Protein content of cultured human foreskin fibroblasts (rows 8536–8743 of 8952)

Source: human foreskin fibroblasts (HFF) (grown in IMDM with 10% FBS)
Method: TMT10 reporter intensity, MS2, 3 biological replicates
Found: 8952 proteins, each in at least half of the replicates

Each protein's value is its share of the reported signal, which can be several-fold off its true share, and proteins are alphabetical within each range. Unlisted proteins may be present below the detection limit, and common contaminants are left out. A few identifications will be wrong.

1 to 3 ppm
A0A1W2PRW1
ACP6 (Lysophosphatidic acid phosphatase type 6)
ADA2 (Adenosine deaminase 2)
ADAM23 (Disintegrin and metalloproteinase domain-containing protein 23)
ALKBH6 (Probable RNA/DNA demethylase ALKBH6)
ANKRD54 (Ankyrin repeat domain-containing protein 54)
AP5S1 (AP-5 complex subunit sigma-1)
ARHGAP31 (Rho GTPase-activating protein 31)
ARHGEF9 (Rho guanine nucleotide exchange factor 9)
ARMCX5 (Armadillo repeat-containing X-linked protein 5)
ATXN7 (Ataxin-7)
B3GNT2 (N-acetyllactosaminide beta-1,3-N-acetylglucosaminyltransferase 2)
BCL2L11 (Bcl-2-like protein 11)
BCLAF3 (BCLAF1 and THRAP3 family member 3)
BMAL1 (Basic helix-loop-helix ARNT-like protein 1)
C1orf21 (Uncharacterized protein C1orf21)
C8orf82 (UPF0598 protein C8orf82)
CA13 (Carbonic anhydrase 13)
CARD10 (Caspase recruitment domain-containing protein 10)
CBY1 (Protein chibby homolog 1)
CCDC106 (Coiled-coil domain-containing protein 106)
CCHCR1 (Coiled-coil alpha-helical rod protein 1)
CCND2 (G1/S-specific cyclin-D2)
CDC14A (Dual specificity protein phosphatase CDC14A)
CDC25B (M-phase inducer phosphatase 2)
CDC42EP5 (Cdc42 effector protein 5)
CDCA7 (Cell division cycle-associated protein 7)
CDH5 (Cadherin-5)
CDKL5 (Cyclin-dependent kinase-like 5)
CERK (Ceramide kinase)
CHRDL1 (Chordin-like protein 1)
CHRNA5 (Neuronal acetylcholine receptor subunit alpha-5)
CHST10 (Carbohydrate sulfotransferase 10)
CHST6/CHST5 (Carbohydrate sulfotransferase 6)
CHST7 (Carbohydrate sulfotransferase 7)
CLIC3 (Chloride intracellular channel protein 3)
CLK1 (Dual specificity protein kinase CLK1)
CRIPTO/CRIPTO3 (Protein Cripto)
CUL9 (Cullin-9)
DAPK2 (Death-associated protein kinase 2)
DBNDD1 (Dysbindin domain-containing protein 1)
DENND4B (DENN domain-containing protein 4B)
DLC1 (Rho GTPase-activating protein 7)
DNAJC18 (DnaJ homolog subfamily C member 18)
DOCK9 (Dedicator of cytokinesis 9)
DTX2 (Probable E3 ubiquitin-protein ligase DTX2)
DTX3 (Probable E3 ubiquitin-protein ligase DTX3)
DYNLT2B (Dynein light chain Tctex-type protein 2B)
E4F1 (Transcription factor E4F1)
ECHDC3 (Enoyl-CoA hydratase domain-containing protein 3, mitochondrial)
EFHD1 (EF-hand domain-containing protein D1)
EIF2AK1 (Eukaryotic translation initiation factor 2-alpha kinase 1)
EIF5A2 (Eukaryotic translation initiation factor 5A-2)
ELAPOR2 (Endosome/lysosome-associated apoptosis and autophagy regulator family member 2)
ENKD1 (Enkurin domain-containing protein 1)
FAM118A (Protein FAM118A)
FAM184B (Protein FAM184B)
FAM32A (Protein FAM32A)
FASTKD1 (FAST kinase domain-containing protein 1, mitochondrial)
FBRSL1 (Fibrosin-1-like protein)
FEM1C (Protein fem-1 homolog C)
FOSL2 (Fos-related antigen 2)
FOXO4 (Forkhead box protein O4)
FZR1 (Fizzy-related protein homolog)
GATA2 (Endothelial transcription factor GATA-2)
GDPGP1 (GDP-D-glucose phosphorylase 1)
GLB1L (Beta-galactosidase-1-like protein)
GLMP (Glycosylated lysosomal membrane protein)
HELB (DNA helicase B)
HIPK1/HIPK2 (Homeodomain-interacting protein kinase 1)
HPGD (15-hydroxyprostaglandin dehydrogenase [NAD(+)])
HSPA12B (Heat shock 70 kDa protein 12B)
IDS (Iduronate 2-sulfatase)
IGSF9 (Protein turtle homolog A)
JADE2 (E3 ubiquitin-protein ligase Jade-2)
JMJD8 (JmjC domain-containing protein 8)
KATNBL1 (KATNB1-like protein 1)
KCNK5 (Potassium channel subfamily K member 5)
KIF17 (Kinesin-like protein KIF17)
KLF13 (Krueppel-like factor 13)
KLHDC7A (Kelch domain-containing protein 7A)
KMT5B (Histone-lysine N-methyltransferase KMT5B)
LATS2 (Serine/threonine-protein kinase LATS2)
LDHD (Probable D-lactate dehydrogenase, mitochondrial)
LEPROTL1 (Leptin receptor overlapping transcript-like 1)
LRRC32 (Transforming growth factor beta activator LRRC32)
LTO1 (Protein LTO1 homolog)
MAN1C1 (Mannosyl-oligosaccharide 1,2-alpha-mannosidase IC)
MAN2A2 (Alpha-mannosidase 2x)
MANEAL (Glycoprotein endo-alpha-1,2-mannosidase-like protein)
MARK4 (MAP/microtubule affinity-regulating kinase 4)
MARVELD2 (MARVEL domain-containing protein 2)
MATN3 (Matrilin-3)
MCRIP2 (MAPK regulated corepressor interacting protein 2)
MCTS2 (Malignant T-cell-amplified sequence 2)
MDP1 (Magnesium-dependent phosphatase 1)
MED12L (Mediator of RNA polymerase II transcription subunit 12-like protein)
MED13L (Mediator of RNA polymerase II transcription subunit 13-like)
MERTK (Tyrosine-protein kinase Mer)
MIEF2 (Mitochondrial dynamics protein MID49)
MINDY1 (Ubiquitin carboxyl-terminal hydrolase MINDY-1)
MT1H (Metallothionein-1H)
MTRF1L (Peptide chain release factor 1-like, mitochondrial)
N4BP2L2 (NEDD4-binding protein 2-like 2)
NBEAL1 (Neurobeachin-like protein 1)
NEDD9 (Enhancer of filamentation 1)
NFE2L1 (Endoplasmic reticulum membrane sensor NFE2L1)
NFIL3 (Nuclear factor interleukin-3-regulated protein)
NHSL2 (NHS-like protein 2)
NR2F1 (COUP transcription factor 1)
NRK (Nik-related protein kinase)
PAIP2B (Polyadenylate-binding protein-interacting protein 2B)
PAQR7 (Membrane progestin receptor alpha)
PAX2 (Paired box protein Pax-2)
PCDH11X/PCDH11Y (Protocadherin-11 X-linked)
PCGF1 (Polycomb group RING finger protein 1)
PCP4L1 (Purkinje cell protein 4-like protein 1)
PDE7A (High affinity 3',5'-cyclic-AMP phosphodiesterase 7A)
PDP2 ([Pyruvate dehydrogenase [acetyl-transferring]]-phosphatase 2, mitochondrial)
PER1 (Period circadian protein homolog 1)
PIGX (GPI alpha-1,4-mannosyltransferase I, stabilizing subunit)
PKIA (cAMP-dependent protein kinase inhibitor alpha)
PLA2G12A (Group XIIA secretory phospholipase A2)
PLCE1 (1-phosphatidylinositol 4,5-bisphosphate phosphodiesterase epsilon-1)
PLEKHA4 (Pleckstrin homology domain-containing family A member 4)
PLEKHB2 (Pleckstrin homology domain-containing family B member 2)
PLEKHG4 (Puratrophin-1)
PPP2R5B (Serine/threonine-protein phosphatase 2A 56 kDa regulatory subunit beta isoform)
PRDM5 (PR domain zinc finger protein 5)
PRKCB (Protein kinase C beta type)
PRKCG (Protein kinase C gamma type)
PROS1 (Vitamin K-dependent protein S)
PRR14 (Proline-rich protein 14)
PRRX1 (Paired mesoderm homeobox protein 1)
PTK2B (Protein-tyrosine kinase 2-beta)
RAB20 (Ras-related protein Rab-20)
RCAN3 (Calcipressin-3)
RFX2 (DNA-binding protein RFX2)
RIN3 (Ras and Rab interactor 3)
RMDN2 (Regulator of microtubule dynamics protein 2)
RNF167 (E3 ubiquitin-protein ligase RNF167)
RNF187 (E3 ubiquitin-protein ligase RNF187)
RNF8 (E3 ubiquitin-protein ligase RNF8)
RPP25 (Ribonuclease P protein subunit p25)
RPS6KA6 (Ribosomal protein S6 kinase alpha-6)
RTL1 (Retrotransposon-like protein 1)
RTN4R (Reticulon-4 receptor)
RWDD2A (RWD domain-containing protein 2A)
SEC14L2 (SEC14-like protein 2)
SETD5 (Histone-lysine N-methyltransferase SETD5)
SGO1 (Shugoshin 1)
SGSM3 (Small G protein signaling modulator 3)
SHB (SH2 domain-containing adapter protein B)
SIGIRR (Single Ig IL-1-related receptor)
SLC25A21 (Mitochondrial 2-oxodicarboxylate carrier)
SLC35A2 (UDP-galactose translocator)
SLC35C2 (Solute carrier family 35 member C2)
SLC38A5 (Sodium-coupled neutral amino acid transporter 5)
SLC39A1 (Zinc transporter ZIP1)
SLCO2A1 (Solute carrier organic anion transporter family member 2A1)
SLFN13 (Schlafen family member 13)
SLITRK5/SLITRK6 (SLIT and NTRK-like protein 5)
SMIM1 (Small integral membrane protein 1)
SMPDL3A (Cyclic GMP-AMP phosphodiesterase SMPDL3A)
SMUG1 (Single-strand selective monofunctional uracil DNA glycosylase)
SNCAIP (Synphilin-1)
SOS2 (Son of sevenless homolog 2)
SOX4 (Transcription factor SOX-4)
SOX5 (Transcription factor SOX-5)
SPIN4 (Spindlin-4)
SPP1 (Osteopontin)
SREBF1 (Sterol regulatory element-binding protein 1)
SSC5D (Soluble scavenger receptor cysteine-rich domain-containing protein SSC5D)
STBD1 (Starch-binding domain-containing protein 1)
STK17A (Serine/threonine-protein kinase 17A)
SUPT4H1 (Transcription elongation factor SPT4)
SUV39H1 (Histone-lysine N-methyltransferase SUV39H1)
TAPBP (Tapasin)
TARBP1 (tRNA (guanosine(18)-2'-O)-methyltransferase TARBP1)
TATDN2 (3'-5' RNA nuclease TATDN2)
TENT5B (Terminal nucleotidyltransferase 5B)
TGDS (dTDP-D-glucose 4,6-dehydratase)
TGIF2 (Homeobox protein TGIF2)
TLCD3A (TLC domain-containing protein 3A)
TM7SF2 (Delta(14)-sterol reductase TM7SF2)
TMEM102 (Transmembrane protein 102)
TMEM135 (Transmembrane protein 135)
TMEM200A (Transmembrane protein 200A)
TMUB2 (Transmembrane and ubiquitin-like domain-containing protein 2)
TNFRSF19 (Tumor necrosis factor receptor superfamily member 19)
TRADD (Tumor necrosis factor receptor type 1-associated DEATH domain protein)
TRAF4 (TNF receptor-associated factor 4)
TRMT12 (tRNA wybutosine-synthesizing protein 2 homolog)
TSHZ3 (Teashirt homolog 3)
TSKU (Tsukushi)
TSPAN9 (Tetraspanin-9)
UGCG (Ceramide glucosyltransferase)
UGT8 (2-hydroxyacylsphingosine 1-beta-galactosyltransferase)
USP27X (Ubiquitin carboxyl-terminal hydrolase 27)
UST (Uronyl 2-sulfotransferase)
WWC1 (Protein KIBRA)
ZNF264 (Zinc finger protein 264)
ZNF320 (Zinc finger protein 320)
ZNF408 (Zinc finger protein 408)
ZNF417 (Zinc finger protein 417)
ZNF649 (Zinc finger protein 649)
ZNF701 (Zinc finger protein 701)
ZNF852 (Zinc finger protein 852)